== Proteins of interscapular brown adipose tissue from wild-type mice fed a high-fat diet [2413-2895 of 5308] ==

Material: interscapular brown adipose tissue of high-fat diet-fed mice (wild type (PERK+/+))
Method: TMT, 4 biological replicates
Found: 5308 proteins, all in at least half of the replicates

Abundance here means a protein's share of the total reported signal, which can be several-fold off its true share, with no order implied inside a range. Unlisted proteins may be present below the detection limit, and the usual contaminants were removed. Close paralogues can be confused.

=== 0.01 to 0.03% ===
gene_name	accession	description
Aasdhppt	Q9CQF6	L-aminoadipate-semialdehyde dehydrogenase-phosphopantetheinyl transferase
Abr	Q5SSL4	Active breakpoint cluster region-related protein
Abraxas2	Q3TCJ1	BRISC complex subunit Abraxas 2
Acbd3	Q8BMP6	Golgi resident protein GCP60
Acbd6	Q9D061	Acyl-CoA-binding domain-containing protein 6
Acsl4	Q9QUJ7	Long-chain-fatty-acid--CoA ligase 4
Acy3	Q91XE4	N-acyl-aromatic-L-amino acid amidohydrolase (carboxylate-forming)
Adck1	Q9D0L4	AarF domain-containing protein kinase 1
Adcy3	Q8VHH7	Adenylate cyclase type 3
Add2	Q9QYB8	Beta-adducin
Adissp	Q9D1K7	Adipose-secreted signaling protein
Adk	P55264	Adenosine kinase
Adss2	P46664	Adenylosuccinate synthetase isozyme 2
Afap1	Q80YS6	Actin filament-associated protein 1
Akap8	Q9DBR0	A-kinase anchor protein 8
Aldh1a1	P24549	Aldehyde dehydrogenase 1A1
Aldh7a1	Q9DBF1	Alpha-aminoadipic semialdehyde dehydrogenase
Ampd2	Q9DBT5	AMP deaminase 2
Anapc4	Q91W96	Anaphase-promoting complex subunit 4
Ank3	G5E8K5	Ankyrin-3
Anks1a	P59672	Ankyrin repeat and SAM domain-containing protein 1A
Anp32b	Q9EST5	Acidic leucine-rich nuclear phosphoprotein 32 family member B
Anp32e	P97822	Acidic leucine-rich nuclear phosphoprotein 32 family member E
Anxa7	Q07076	Annexin A7
Ap1g1	P22892	AP-1 complex subunit gamma-1
Apoe	P08226	Apolipoprotein E
Appl2	Q8K3G9	DCC-interacting protein 13-beta
Arhgap24	Q8C4V1	Rho GTPase-activating protein 24
Arhgap26	Q6ZQ82	Rho GTPase-activating protein 26
Arhgap35	Q91YM2	Rho GTPase-activating protein 35
Arhgef10	Q8C033	Rho guanine nucleotide exchange factor 10
Arhgef6	Q8K4I3	Rho guanine nucleotide exchange factor 6
Arl1	P61211	ADP-ribosylation factor-like protein 1
Arl6	O88848	ADP-ribosylation factor-like protein 6
Armc6	Q8BNU0	Armadillo repeat-containing protein 6
Armc8	G3X920	G3X920_MOUSE Armadillo repeat containing 8, isoform CRA_b
Arpc3	Q9JM76	Actin-related protein 2/3 complex subunit 3
Arpc5	Q9CPW4	Actin-related protein 2/3 complex subunit 5
Arpc5l	Q9D898	Actin-related protein 2/3 complex subunit 5-like protein
Arsa	P50428	Arylsulfatase A
Art3	Q8R2G4	Ecto-ADP-ribosyltransferase 3
Asap1	Q9QWY8	Arf-GAP with SH3 domain, ANK repeat and PH domain-containing protein 1
Asap2	Q7SIG6	Arf-GAP with SH3 domain, ANK repeat and PH domain-containing protein 2
Ash2l	Q91X20	Set1/Ash2 histone methyltransferase complex subunit ASH2
Atad1	Q9D5T0	Outer mitochondrial transmembrane helix translocase
Atg12	Q9CQY1	Ubiquitin-like protein ATG12
Atp5mc2	P56383	ATP synthase F(0) complex subunit C2, mitochondrial
Atp6v0d1	P51863	V-type proton ATPase subunit d 1
Atp6v1b2	P62814	V-type proton ATPase subunit B, brain isoform
Atxn10	P28658	Ataxin-10
B2m	P01887	Beta-2-microglobulin
Banf1	O54962	Barrier-to-autointegration factor
Bcas3	Q8CCN5	BCAS3 microtubule associated cell migration factor
Bcl2l13	P59017	Bcl-2-like protein 13
Bcl6	P41183	B-cell lymphoma 6 protein homolog
Btnl9	Q8BJE2	Butyrophilin-like protein 9
C1s1	Q8CG14	Complement C1s-1 subcomponent
Ca5b	Q9QZA0	Carbonic anhydrase 5B, mitochondrial
Cald1	E9QA15	E9QA15_MOUSE Protein Cald1
Camk2g	Q923T9	Calcium/calmodulin-dependent protein kinase type II subunit gamma
Caprin1	Q60865	Caprin-1
Carm1	Q9WVG6	Histone-arginine methyltransferase CARM1
Carnmt1	Q80UY1	Carnosine N-methyltransferase
Cars1	Q9ER72	Cysteine--tRNA ligase, cytoplasmic
Cav2	Q9WVC3	Caveolin-2
Cbx1	P83917	Chromobox protein homolog 1
Ccdc127	Q3TC33	Coiled-coil domain-containing protein 127
Ccdc50	Q810U5	Coiled-coil domain-containing protein 50
Ccs	Q9WU84	Copper chaperone for superoxide dismutase
Cd14	P10810	Monocyte differentiation antigen CD14
Cd300lg	Q1ERP8	CMRF35-like molecule 9
Cd302	Q9DCG2	CD302 antigen
Cd68	P31996	Macrosialin
Cd99l2	Q8BIF0	CD99 antigen-like protein 2
Cdk2	P97377	Cyclin-dependent kinase 2
Cds2	Q99L43	Phosphatidate cytidylyltransferase 2
Cebpa	P53566	CCAAT/enhancer-binding protein alpha
Cenpv	Q9CXS4	Centromere protein V
Chmp7	Q8R1T1	Charged multivesicular body protein 7
Chordc1	Q9D1P4	Cysteine and histidine-rich domain-containing protein 1
Clec3b	P43025	Tetranectin
Clta	O08585	Clathrin light chain A
Cnpy2	Q9QXT0	Protein canopy homolog 2
Cntfr	O88507	Ciliary neurotrophic factor receptor subunit alpha
Commd5	Q8R395	COMM domain-containing protein 5
Commd7	Q8BG94	COMM domain-containing protein 7
Cops3	O88543	COP9 signalosome complex subunit 3
Cops4	O88544	COP9 signalosome complex subunit 4
Coq5	Q9CXI0	2-methoxy-6-polyprenyl-1,4-benzoquinol methylase, mitochondrial
Cotl1	Q9CQI6	Coactosin-like protein
Cox16	Q9CR63	Cytochrome c oxidase assembly protein COX16 homolog, mitochondrial
Cpd	O89001	Carboxypeptidase D
Cpn1	Q9JJN5	Carboxypeptidase N catalytic chain
Creld2	Q9CYA0	Protein disulfide isomerase Creld2
Crip2	Q9DCT8	Cysteine-rich protein 2
Crot	Q9DC50	Peroxisomal carnitine O-octanoyltransferase
Csad	Q9DBE0	Cysteine sulfinic acid decarboxylase
Csk	P41241	Tyrosine-protein kinase CSK
Csnk1a1	Q8BK63	Casein kinase I isoform alpha
Csnk1d	Q9DC28	Casein kinase I isoform delta
Csnk2a2	O54833	Casein kinase II subunit alpha'
Csnk2b	P67871	Casein kinase II subunit beta
Cstf2	Q8BIQ5	Cleavage stimulation factor subunit 2
Ctbp1	O88712	C-terminal-binding protein 1
Ctcf	Q61164	Transcriptional repressor CTCF
Ctss	O70370	Cathepsin S
Cxadr	P97792	Coxsackievirus and adenovirus receptor homolog
Cyb5r1	Q9DB73	NADH-cytochrome b5 reductase 1
Cyp20a1	Q8BKE6	Cytochrome P450 20A1
Cyp2b10	P12791	Cytochrome P450 2B10
Daam1	Q8BPM0	Disheveled-associated activator of morphogenesis 1
Dbn1	Q9QXS6	Drebrin
Dbnl	Q62418	Drebrin-like protein
Dcaf7	P61963	DDB1- and CUL4-associated factor 7
Dcaf8	Q8N7N5	DDB1- and CUL4-associated factor 8
Ddo	Q922Z0	D-aspartate oxidase
Ddx42	Q810A7	ATP-dependent RNA helicase DDX42
Decr2	Q9WV68	Peroxisomal 2,4-dienoyl-CoA reductase [(3E)-enoyl-CoA-producing]
Dennd6a	Q8BH65	Protein DENND6A
Deptor	Q570Y9	DEP domain-containing mTOR-interacting protein
Des	P31001	Desmin
Dgat1	Q9Z2A7	Diacylglycerol O-acyltransferase 1
Dhrs11	Q3U0B3	Dehydrogenase/reductase SDR family member 11
Dip2c	B2RQ71	B2RQ71_MOUSE Dip2c protein
Dnajc28	Q8VCE1	DnaJ homolog subfamily C member 28
Dnajc8	Q6NZB0	DnaJ homolog subfamily C member 8
Dock11	A2AF47	Dedicator of cytokinesis protein 11
Dop1b	Q3UHQ6	Protein DOP1B
Dtd2	Q8BHA3	D-aminoacyl-tRNA deacylase 2
Dus3l	Q91XI1	tRNA-dihydrouridine(47) synthase [NAD(P)(+)]-like
Dynll2	Q9D0M5	Dynein light chain 2, cytoplasmic
Ears2	Q9CXJ1	Nondiscriminating glutamyl-tRNA synthetase EARS2, mitochondrial
Echdc2	Q3TLP5	Enoyl-CoA hydratase domain-containing protein 2, mitochondrial
Echdc3	Q9D7J9	Enoyl-CoA hydratase domain-containing protein 3, mitochondrial
Eepd1	Q3TGW2	Endonuclease/exonuclease/phosphatase family domain-containing protein 1
Eif4e	P63073	Eukaryotic translation initiation factor 4E
Eif4g3	Q80XI3	Eukaryotic translation initiation factor 4 gamma 3
Elmo2	Q8BHL5	Engulfment and cell motility protein 2
Elp1	Q7TT37	Elongator complex protein 1
Eng	Q63961	Endoglin
Entpd2	O55026	Ectonucleoside triphosphate diphosphohydrolase 2
Eri3	Q8C460	ERI1 exoribonuclease 3
Erlin1	Q91X78	Erlin-1
Ermp1	Q3UVK0	Endoplasmic reticulum metallopeptidase 1
F10	O88947	Coagulation factor X
F11r	O88792	Junctional adhesion molecule A
F12	Q80YC5	Coagulation factor XII
Fam114a1	Q9D281	Protein Noxp20
Fam120c	Q8C3F2	Constitutive coactivator of PPAR-gamma-like protein 2
Farp1	F8VPU2	FERM, ARHGEF and pleckstrin domain-containing protein 1
Fas	P25446	Tumor necrosis factor receptor superfamily member 6
Fastkd2	Q922E6	FAST kinase domain-containing protein 2, mitochondrial
Fbxo4	Q8CHQ0	F-box only protein 4
Fcsk	Q7TMC8	L-fucose kinase
Fen1	Q91Z50	Q91Z50_MOUSE Flap endonuclease 1
Fggy	A2AJL3	FGGY carbohydrate kinase domain-containing protein
Fhit	O89106	Bis(5'-adenosyl)-triphosphatase
Fmnl2	A2APV2	Formin-like protein 2
Fmo5	P97872	Flavin-containing monooxygenase 5
Folh1	O35409	Glutamate carboxypeptidase 2
Fubp1	Q91WJ8	Far upstream element-binding protein 1
Fubp3	A2AJ72	A2AJ72_MOUSE MCG130458
Fuom	Q8R2K1	Fucose mutarotase
Gapvd1	Q6PAR5	GTPase-activating protein and VPS9 domain-containing protein 1
Gatb	Q99JT1	Glutamyl-tRNA(Gln) amidotransferase subunit B, mitochondrial
Git1	Q5F258	Q5F258_MOUSE ARF GTPase-activating protein GIT1
Git2	Q9JLQ2	ARF GTPase-activating protein GIT2
Glb1l2	Q3UPY5	Beta-galactosidase-1-like protein 2
Glipr2	Q9CYL5	Golgi-associated plant pathogenesis-related protein 1
Gls	D3Z7P3	Glutaminase kidney isoform, mitochondrial
Gm15800	E9Q2E4	E9Q2E4_MOUSE Protein Gm15800
Gna12	P27600	Guanine nucleotide-binding protein subunit alpha-12
Gnaq	P21279	Guanine nucleotide-binding protein G(q) subunit alpha
Golga5	Q9QYE6	Golgin subfamily A member 5
Gorasp2	Q99JX3	Golgi reassembly-stacking protein 2
Gpihbp1	Q9D1N2	Glycosylphosphatidylinositol-anchored high density lipoprotein-binding protein 1
Gripap1	Q8VD04	GRIP1-associated protein 1
Grk3	Q3UYH7	G protein-coupled receptor kinase 3
Gstt3	Q99L20	Glutathione S-transferase theta-3
Gtf2b	P62915	Transcription initiation factor IIB
Gtf3c5	Q8R2T8	General transcription factor 3C polypeptide 5
Gtpbp1	O08582	GTP-binding protein 1
Gtpbp4	Q99ME9	GTP-binding protein 4
Gulp1	Q8K2A1	PTB domain-containing engulfment adapter protein 1
H1-1	P43275	Histone H1.1
H1-2	P15864	Histone H1.2
Hccs	P53702	Holocytochrome c-type synthase
Hectd3	Q3U487	E3 ubiquitin-protein ligase HECTD3
Hmgb3	O54879	High mobility group protein B3
Hnrnpa1	P49312	Heterogeneous nuclear ribonucleoprotein A1
Hnrnph3	D3YWT1	D3YWT1_MOUSE MCG11326, isoform CRA_b
Hspa14	Q99M31	Heat shock 70 kDa protein 14
Iah1	Q9DB29	Isoamyl acetate-hydrolyzing esterase 1 homolog
Icam1	P13597	Intercellular adhesion molecule 1
Igkc	P01837	Immunoglobulin kappa constant
Iigp1	Q9QZ85	Interferon-inducible GTPase 1
Il16	O54824	Pro-interleukin-16
Ints3	Q7TPD0	Integrator complex subunit 3
Isca2	Q9DCB8	Iron-sulfur cluster assembly 2 homolog, mitochondrial
Isg15	Q64339	Ubiquitin-like protein ISG15
Itgb4	A2A863	Integrin beta-4
Itgb5	O70309	Integrin beta-5
Ivns1abp	Q920Q8	Influenza virus NS1A-binding protein homolog
Kdr	P35918	Vascular endothelial growth factor receptor 2
Kif1b	Q60575	Kinesin-like protein KIF1B
Kifbp	Q6ZPU9	KIF-binding protein
L3hypdh	Q9CXA2	Trans-L-3-hydroxyproline dehydratase
Lancl1	O89112	Glutathione S-transferase LANCL1
Larp1	Q6ZQ58	La-related protein 1
Limch1	Q3UH68	LIM and calponin homology domains-containing protein 1
Lims1	Q99JW4	LIM and senescent cell antigen-like-containing domain protein 1
Lipa	Q9Z0M5	Lysosomal acid lipase/cholesteryl ester hydrolase
Lman1	Q9D0F3	Protein ERGIC-53
Lmcd1	Q8VEE1	LIM and cysteine-rich domains protein 1
Lpl	P11152	Lipoprotein lipase
Lrba	Q9ESE1	Lipopolysaccharide-responsive and beige-like anchor protein
Lrpap1	P55302	Alpha-2-macroglobulin receptor-associated protein
Lrrfip1	Q3UZ39	Leucine-rich repeat flightless-interacting protein 1
Magoh	P61327	Protein mago nashi homolog
Man2c1	Q91W89	Alpha-mannosidase 2C1
Map1a	Q9QYR6	Microtubule-associated protein 1A
Map1s	Q8C052	Microtubule-associated protein 1S
Map4k5	Q8BPM2	Mitogen-activated protein kinase kinase kinase kinase 5
Mapre3	Q6PER3	Microtubule-associated protein RP/EB family member 3
Mcc	E9PWI3	E9PWI3_MOUSE Protein Mcc
Mcl1	P97287	Induced myeloid leukemia cell differentiation protein Mcl-1 homolog
Mcmbp	Q8R3C0	Mini-chromosome maintenance complex-binding protein
Mdn1	A2ANY6	A2ANY6_MOUSE Midasin
Memo1	Q91VH6	Protein MEMO1
Meox2	P32443	Homeobox protein MOX-2
Metap1d	Q9CPW9	Methionine aminopeptidase 1D, mitochondrial
Micu3	Q9CTY5	Calcium uptake protein 3, mitochondrial
Mpp2	Q9WV34	MAGUK p55 subfamily member 2
Mrc2	Q64449	C-type mannose receptor 2
Mrpl13	Q9D1P0	Large ribosomal subunit protein uL13m
Mrpl15	Q9CPR5	Large ribosomal subunit protein uL15m
Mrpl17	Q9D8P4	Large ribosomal subunit protein bL17m
Mrpl20	Q9CQL4	Large ribosomal subunit protein bL20m
Mrpl30	Q9D7N6	Large ribosomal subunit protein uL30m
Mrpl45	Q9D0Q7	Large ribosomal subunit protein mL45
Mrps12	O35680	Small ribosomal subunit protein uS12m
Mrps16	Q9CPX7	Small ribosomal subunit protein bS16m
Mrps18a	Q99N85	Large ribosomal subunit protein mL66
Mrps5	Q99N87	Small ribosomal subunit protein uS5m
Mta2	Q9R190	Metastasis-associated protein MTA2
Mtmr10	Q7TPM9	Myotubularin-related protein 10
Mtr	A6H5Y3	Methionine synthase
Mvd	Q99JF5	Diphosphomevalonate decarboxylase
Mybpc1	Q6P6L5	Q6P6L5_MOUSE Protein Mybpc1
Mybpc2	Q5XKE0	Myosin-binding protein C, fast-type
Myh1	Q5SX40	Myosin-1
Myh14	Q6URW6	Myosin-14
Myl11	P97457	Myosin regulatory light chain 11
Myom1	Q62234	Myomesin-1
Naca	P70670	Nascent polypeptide-associated complex subunit alpha, muscle-specific form
Nadk	P58058	NAD kinase
Nagk	Q9QZ08	N-acetyl-D-glucosamine kinase
Ncbp1	Q3UYV9	Nuclear cap-binding protein subunit 1
Ndufaf4	Q9D1H6	NADH dehydrogenase [ubiquinone] 1 alpha subcomplex assembly factor 4
Neb	E9Q1W3	E9Q1W3_MOUSE Protein Neb
Nectin2	P32507	Nectin-2
Nefl	P08551	Neurofilament light polypeptide
Nefm	P08553	Neurofilament medium polypeptide
Nemf	Q8CCP0	Ribosome quality control complex subunit NEMF
Nfu1	Q9QZ23	NFU1 iron-sulfur cluster scaffold homolog, mitochondrial
Ngly1	Q9JI78	Peptide-N(4)-(N-acetyl-beta-glucosaminyl)asparagine amidase
Nhlrc3	Q8CCH2	NHL repeat-containing protein 3
Nit1	Q8VDK1	Deaminated glutathione amidase
Nmi	O35309	N-myc-interactor
Nmt2	O70311	Glycylpeptide N-tetradecanoyltransferase 2
Nova2	A0A1W2P872	RNA-binding protein Nova-2
Nubpl	Q9CWD8	Iron-sulfur cluster transfer protein NUBPL
Nudt2	P56380	Bis(5'-nucleosyl)-tetraphosphatase [asymmetrical]
Nudt7	Q99P30	Peroxisomal coenzyme A diphosphatase NUDT7
Nup160	Q9Z0W3	Nuclear pore complex protein Nup160
Nup43	P59235	Nucleoporin Nup43
Nup54	Q8BTS4	Nuclear pore complex protein Nup54
Oma1	Q9D8H7	Metalloendopeptidase OMA1, mitochondrial
Oxa1l	Q8BGA9	Mitochondrial inner membrane protein OXA1L
Oxnad1	Q8VE38	Oxidoreductase NAD-binding domain-containing protein 1
P01631	P01631	Ig kappa chain V-II region 26-10
P4ha1	Q60715	Prolyl 4-hydroxylase subunit alpha-1
Paf1	Q8K2T8	RNA polymerase II-associated factor 1 homolog
Paox	Q8C0L6	Peroxisomal N(1)-acetyl-spermine/spermidine oxidase
Papola	Q61183	Poly(A) polymerase alpha
Paxbp1	P58501	PAX3- and PAX7-binding protein 1
Pcdh1	F7BJK1	F7BJK1_MOUSE Protein Pcdh1
Pcmtd1	P59913	Protein-L-isoaspartate O-methyltransferase domain-containing protein 1
Pctp	P53808	Phosphatidylcholine transfer protein
Pdcl3	Q8BVF2	Phosducin-like protein 3
Pde12	Q3TIU4	2',5'-phosphodiesterase 12
Pdzd2	E9Q1M1	E9Q1M1_MOUSE Protein Pdzd2
Pdzd8	B9EJ80	PDZ domain-containing protein 8
Pea15	Q62048	Astrocytic phosphoprotein PEA-15
Pelo	Q80X73	Protein pelota homolog
Perm1	Q149B8	PGC-1 and ERR-induced regulator in muscle protein 1
Pex19	Q8VCI5	Peroxisomal biogenesis factor 19
Pex5	O09012	Peroxisomal targeting signal 1 receptor
Pf4	Q9Z126	Platelet factor 4
Pfdn2	O70591	Prefoldin subunit 2
Pfdn6	Q03958	Prefoldin subunit 6
Pfkfb1	P70266	6-phosphofructo-2-kinase/fructose-2,6-bisphosphatase 1
Pgam5	Q8BX10	Serine/threonine-protein phosphatase PGAM5, mitochondrial
Pgs1	Q8BHF7	CDP-diacylglycerol--glycerol-3-phosphate 3-phosphatidyltransferase, mitochondrial
Phlda3	Q9WV95	Pleckstrin homology-like domain family A member 3
Phpt1	Q9DAK9	14 kDa phosphohistidine phosphatase
Pigk	Q9CXY9	GPI-anchor transamidase
Pklr	P53657	Pyruvate kinase PKLR
Pkn2	Q8BWW9	Serine/threonine-protein kinase N2
Pla2g6	P97819	85/88 kDa calcium-independent phospholipase A2
Plcg2	Q8CIH5	1-phosphatidylinositol 4,5-bisphosphate phosphodiesterase gamma-2
Plod1	Q9R0E2	Procollagen-lysine,2-oxoglutarate 5-dioxygenase 1
Plxna1	P70206	Plexin-A1
Pm20d1	Q8C165	N-fatty-acyl-amino acid synthase/hydrolase PM20D1
Pnkp	Q9JLV6	Bifunctional polynucleotide phosphatase/kinase
Pnpla7	A2AJ88	Patatin-like phospholipase domain-containing protein 7
Pon3	Q62087	Serum paraoxonase/lactonase 3
Ppm1k	Q8BXN7	Protein phosphatase Mn(2+)-dependent 1K
Ppp1r37	Q8BKR5	Protein phosphatase 1 regulatory subunit 37
Ppp1r8	Q8R3G1	Nuclear inhibitor of protein phosphatase 1
Ppp6c	Q9CQR6	Serine/threonine-protein phosphatase 6 catalytic subunit
Ppp6r1	Q7TSI3	Serine/threonine-protein phosphatase 6 regulatory subunit 1
Prdx4	O08807	Peroxiredoxin-4
Prex2	Q3LAC4	Phosphatidylinositol 3,4,5-trisphosphate-dependent Rac exchanger 2 protein
Prkab1	Q9R078	5'-AMP-activated protein kinase subunit beta-1
Prkag2	Q91WG5	5'-AMP-activated protein kinase subunit gamma-2
Prkce	P16054	Protein kinase C epsilon type
Prnp	P04925	Major prion protein
Prpf3	Q922U1	U4/U6 small nuclear ribonucleoprotein Prp3
Prpf38a	Q4FK66	Pre-mRNA-splicing factor 38A
Prps1	Q9D7G0	Ribose-phosphate pyrophosphokinase 1
Prx	O55103	Periaxin
Psmb8	P28063	Proteasome subunit beta type-8
Psmd6	Q99JI4	26S proteasome non-ATPase regulatory subunit 6
Psme3	P61290	Proteasome activator complex subunit 3
Psme4	Q5SSW2	Proteasome activator complex subunit 4
Ptcd1	Q8C2E4	Pentatricopeptide repeat-containing protein 1, mitochondrial
Pus1	Q9WU56	Pseudouridylate synthase 1 homolog
Q91WE4	Q91WE4	UPF0729 protein C18orf32 homolog
Qrsl1	Q9CZN8	Glutamyl-tRNA(Gln) amidotransferase subunit A, mitochondrial
Rab11b	P46638	Ras-related protein Rab-11B
Rab11fip5	Q8R361	Rab11 family-interacting protein 5
Rab21	P35282	Ras-related protein Rab-21
Rab31	Q921E2	Ras-related protein Rab-31
Rab33b	O35963	Ras-related protein Rab-33B
Rab3a	P63011	Ras-related protein Rab-3A
Rab3ip	Q68EF0	Rab-3A-interacting protein
Rab5a	Q9CQD1	Ras-related protein Rab-5A
Rab9a	Q9R0M6	Ras-related protein Rab-9A
Rai14	Q9EP71	Ankycorbin
Rapgef1	Q3UGX8	Q3UGX8_MOUSE Protein Rapgef1
Raph1	F2Z3U3	F2Z3U3_MOUSE Protein Raph1
Rarres2	Q9DD06	Retinoic acid receptor responder protein 2
Raver1	Q9CW46	Ribonucleoprotein PTB-binding 1
Rbbp4	Q60972	Histone-binding protein RBBP4
Rbbp6	P97868	E3 ubiquitin-protein ligase RBBP6
Rbm12	Q8R4X3	RNA-binding protein 12
Rbm25	B2RY56	RNA-binding protein 25
Rbm26	Q6NZN0	RNA-binding protein 26
Rcn1	Q05186	Reticulocalbin-1
Rhoq	Q8R527	Rho-related GTP-binding protein RhoQ
Rint1	Q8BZ36	RAD50-interacting protein 1
Rpl26	P61255	Large ribosomal subunit protein uL24
Rpl38	Q9JJI8	Large ribosomal subunit protein eL38
Rplp1	P47955	Large ribosomal subunit protein P1
Rprd1b	Q9CSU0	Regulation of nuclear pre-mRNA domain-containing protein 1B
Rps18	P62270	Small ribosomal subunit protein uS13
Rps27	Q6ZWU9	Small ribosomal subunit protein eS27
Rps4l	Q3V1Z5	Q3V1Z5_MOUSE Protein Rps4l
Rras	P10833	Ras-related protein R-Ras
Rrm1	P07742	Ribonucleoside-diphosphate reductase large subunit
Rsl1d1	Q8BVY0	Ribosomal L1 domain-containing protein 1
RtcA	Q9D7H3	RNA 3'-terminal phosphate cyclase
Rufy1	Q8BIJ7	RUN and FYVE domain-containing protein 1
Rusf1	Q91W34	RUS family member 1
Safb	D3YXK2	Scaffold attachment factor B1
Sap18	O55128	Histone deacetylase complex subunit SAP18
Sars2	Q9JJL8	Serine--tRNA ligase, mitochondrial
Sart3	Q9JLI8	Spliceosome associated factor 3, U4/U6 recycling protein
Scly	Q9JLI6	Selenocysteine lyase
Sco1	Q5SUC9	Protein SCO1 homolog, mitochondrial
Sco2	Q8VCL2	Protein SCO2 homolog, mitochondrial
Scyl1	Q9EQC5	N-terminal kinase-like protein
Scyl2	Q8CFE4	SCY1-like protein 2
Sec24a	Q3U2P1	Protein transport protein Sec24A
Seh1l	Q8R2U0	Nucleoporin SEH1
Sel1l	Q9Z2G6	Protein sel-1 homolog 1
Septin10	Q8C650	Septin-10
Sf3a1	Q8K4Z5	Splicing factor 3A subunit 1
Sh2b1	Q91ZM2	SH2B adapter protein 1
Shoc2	O88520	Leucine-rich repeat protein SHOC-2
Siglec1	Q62230	Sialoadhesin
Sik3	Q6P4S6	Serine/threonine-protein kinase SIK3
Sike1	Q9CPR7	Suppressor of IKBKE 1
Sipa1	E9Q0Y4	E9Q0Y4_MOUSE Signal-induced proliferation-associated protein 1
Sipa1l1	Q8C0T5	Signal-induced proliferation-associated 1-like protein 1
Sirt3	Q8R104	NAD-dependent protein deacetylase sirtuin-3
Sirt5	Q8K2C6	NAD-dependent protein deacylase sirtuin-5, mitochondrial
Slc25a16	Q8C0K5	Solute carrier family 25 member 16
Slc25a19	Q9DAM5	Mitochondrial thiamine pyrophosphate carrier
Slc25a32	Q8BMG8	Solute carrier family 25 member 32
Slc30a9	Q5IRJ6	Proton-coupled zinc antiporter SLC30A9, mitochondrial
Slc9a1	Q61165	Sodium/hydrogen exchanger 1
Slfn5	Q8CBA2	Schlafen family member 5
Slit3	Q9WVB4	Slit homolog 3 protein
Smap	Q9R0P4	Small acidic protein
Smchd1	Q6P5D8	Structural maintenance of chromosomes flexible hinge domain-containing protein 1
Smcr8	Q3UMB5	Guanine nucleotide exchange protein SMCR8
Snap29	Q9ERB0	Synaptosomal-associated protein 29
Snca	O55042	Alpha-synuclein
Snrpa	Q62189	U1 small nuclear ribonucleoprotein A
Snrpa1	P57784	U2 small nuclear ribonucleoprotein A'
Snrpd3	P62320	Small nuclear ribonucleoprotein Sm D3
Snw1	Q9CSN1	SNW domain-containing protein 1
Snx1	Q6NZD2	Q6NZD2_MOUSE Sorting nexin 1
Sp100	E9QA05	E9QA05_MOUSE Nuclear autoantigen Sp-100
Spcs3	Q9D365	SPCS3_MOUSE Signal peptidase complex subunit 3
Src	P05480	Proto-oncogene tyrosine-protein kinase Src
Srl	Q7TQ48	Sarcalumenin
Srm	Q64674	Spermidine synthase
Srsf1	Q6PDM2	Serine/arginine-rich splicing factor 1
Ssr4	Q62186	Translocon-associated protein subunit delta
Stau2	Q8CJ67	Double-stranded RNA-binding protein Staufen homolog 2
Steap3	Q8CI59	Metalloreductase STEAP3
Stk11	Q9WTK7	Serine/threonine-protein kinase STK11
Stk24	Q99KH8	Serine/threonine-protein kinase 24
Stk38	Q91VJ4	Serine/threonine-protein kinase 38
Strn4	P58404	Striatin-4
Stx4	P70452	Syntaxin-4
Sugt1	Q9CX34	Protein SGT1 homolog
Sun2	Q8BJS4	SUN domain-containing protein 2
Suox	Q8R086	Sulfite oxidase, mitochondrial
Supt6h	Q62383	Transcription elongation factor SPT6
Sympk	Q80X82	Symplekin
Tanc1	Q0VGY8	Protein TANC1
Tbc1d2b	Q3U0J8	TBC1 domain family member 2B
Tbcb	Q9D1E6	Tubulin-folding cofactor B
Tbce	Q8CIV8	Tubulin-specific chaperone E
Tbcel	Q8C5W3	Tubulin-specific chaperone cofactor E-like protein
Tefm	Q5SSK3	Transcription elongation factor, mitochondrial
Tek	Q02858	Angiopoietin-1 receptor
Tfg	Q9Z1A1	Q9Z1A1_MOUSE Protein Tfg
Tfip11	Q9ERA6	Tuftelin-interacting protein 11
Tha1	Q6XPS7	Q6XPS7_MOUSE L-threonine aldolase
Them6	Q80ZW2	Protein THEM6
Thnsl2	Q80W22	Threonine synthase-like 2
Tial1	P70318	Nucleolysin TIAR
Tm9sf3	Q9ET30	Transmembrane 9 superfamily member 3
Tm9sf4	Q8BH24	Transmembrane 9 superfamily member 4
Tmem87a	Q8BXN9	Transmembrane protein 87A
Tollip	Q9QZ06	Toll-interacting protein
Tom1	O88746	Target of Myb1 membrane trafficking protein
Top3b	Q9Z321	DNA topoisomerase 3-beta-1
Tor1b	Q9ER41	Torsin-1B
Tpmt	O55060	Thiopurine S-methyltransferase
Trak1	Q6PD31	Trafficking kinesin-binding protein 1
Trim2	Q9ESN6	Tripartite motif-containing protein 2
Trmt5	Q9D0C4	tRNA (guanine(37)-N(1))-methyltransferase
Ttc1	Q91Z38	Tetratricopeptide repeat protein 1
Ttc19	Q8CC21	Tetratricopeptide repeat protein 19, mitochondrial
Ttc4	Q8R3H9	Tetratricopeptide repeat protein 4
Ttr	P07309	Transthyretin
Twf2	Q9Z0P5	Twinfilin-2
Ube2i	P63280	SUMO-conjugating enzyme UBC9
Ube2k	P61087	Ubiquitin-conjugating enzyme E2 K
Ube4b	Q9ES00	Ubiquitin conjugation factor E4 B
Ubr2	Q6WKZ8	E3 ubiquitin-protein ligase UBR2
Ubxn1	Q922Y1	UBX domain-containing protein 1
Uchl3	Q9JKB1	Ubiquitin carboxyl-terminal hydrolase isozyme L3
Ufd1	P70362	Ubiquitin recognition factor in ER-associated degradation protein 1
Ugdh	O70475	UDP-glucose 6-dehydrogenase
Uqcc1	Q9CWU6	Ubiquinol-cytochrome c reductase complex assembly factor 1
Usp16	Q99LG0	Ubiquitin carboxyl-terminal hydrolase 16
Vat1l	Q80TB8	Synaptic vesicle membrane protein VAT-1 homolog-like
Vps16	Q920Q4	Vacuolar protein sorting-associated protein 16 homolog
Vps50	Q8CI71	Syndetin
Vps53	Q8CCB4	Vacuolar protein sorting-associated protein 53 homolog
Wapl	Q65Z40	Wings apart-like protein homolog
Wars2	Q9CYK1	Tryptophan--tRNA ligase, mitochondrial
Wdr44	Q6NVE8	WD repeat-containing protein 44
Wnk1	P83741	Serine/threonine-protein kinase WNK1
Xrn2	Q9DBR1	5'-3' exoribonuclease 2
Ythdf3	Q8BYK6	YTH domain-containing family protein 3